smap1 – Small ArfGAP 1 in Danio rerio

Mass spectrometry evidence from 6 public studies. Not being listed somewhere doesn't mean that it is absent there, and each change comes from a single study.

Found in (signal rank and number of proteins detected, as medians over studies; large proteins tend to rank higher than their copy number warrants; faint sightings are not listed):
- liver  #2100 of 5200 (1 study)
- embryo  #2600 of 5700 (2 studies, 2500 to 2600)
- atrium  #2600 of 5300 (1 study)
- ventricle  #3100 of 5000 (1 study)
- larval trunk  #4000 of 6800 (1 study)
- larva  #4100 of 6000 (1 study)